## Trypanosoma cruzi TCDM_02700 AB hydrolase-1 domain-containing protein

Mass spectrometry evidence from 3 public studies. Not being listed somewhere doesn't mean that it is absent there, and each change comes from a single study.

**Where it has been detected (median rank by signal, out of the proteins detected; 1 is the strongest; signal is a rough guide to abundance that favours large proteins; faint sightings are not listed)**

  cultured cells (Trypanosoma cruzi with Rattus norvegicus) — no. 48 of 3100 (1 study)
  cultured cells — no. 610 of 3300 (3 studies, 590 to 1100)
  cultured cells — no. 1200 of 1900 (1 study)

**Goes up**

  Trypanosoma cruzi Sylvio X10 amastigotes purified from infected H9-C2 cardiomyocyte cultures vs Trypanosoma cruzi Sylvio X10 epimastigotes from axenic culture; amastigotes vs epimastigotes: 7.8× (n=4)
  Trypanosoma cruzi Sylvio X10 cell culture-derived trypomastigotes from infected H9-C2 cardiomyocyte cultures vs Trypanosoma cruzi Sylvio X10 epimastigotes from axenic culture; cell-derived trypomastigotes vs epimastigotes: 1.6× (n=4)